## Nlk (Serine/threonine-protein kinase NLK) in Rattus norvegicus [D3ZSZ3]

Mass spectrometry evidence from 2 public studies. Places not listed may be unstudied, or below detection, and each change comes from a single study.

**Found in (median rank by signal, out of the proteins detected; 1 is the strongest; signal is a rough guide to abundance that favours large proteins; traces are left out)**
INS-1E cells [rank 2300 of 10000 (1 study)]

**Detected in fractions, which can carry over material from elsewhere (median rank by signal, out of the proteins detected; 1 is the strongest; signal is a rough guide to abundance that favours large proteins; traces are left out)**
INS-1E cells, nucleus [rank 1600 of 9300 (1 study)]
INS-1E cells, cytoplasm [rank 2000 of 6800 (1 study)]

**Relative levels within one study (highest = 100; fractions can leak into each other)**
fractions of INS-1E cells: nucleus 100, cytoplasm 66, whole 52, membranes 22

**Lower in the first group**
thapsigargin 200 nM (16 h) vs untreated, in rat INS-1E insulinoma cells: 1.4x (n=2)
thapsigargin 200 nM (24 h) vs untreated, in rat INS-1E insulinoma cells: 1.6x (n=2)

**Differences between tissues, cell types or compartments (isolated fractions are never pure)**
membrane fraction vs total lysate, in Rattus norvegicus INS-1E cells: 2.9x lower (n=3)
nucleus vs total lysate, in Rattus norvegicus INS-1E cells: 1.8x higher (n=3)